Title: Equus caballus SRL (sarcalumenin)

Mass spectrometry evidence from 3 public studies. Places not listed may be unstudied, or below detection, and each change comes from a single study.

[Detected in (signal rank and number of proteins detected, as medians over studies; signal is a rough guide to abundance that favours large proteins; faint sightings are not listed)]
- right ventricle | #43 of 4600 (1 study)
- left atrium | #41 of 3100 (3 studies, 36 to 60)
- left ventricle | #46 of 3600 (2 studies, 29 to 64)
- right atrium | #110 of 3900 (2 studies, 60 to 160)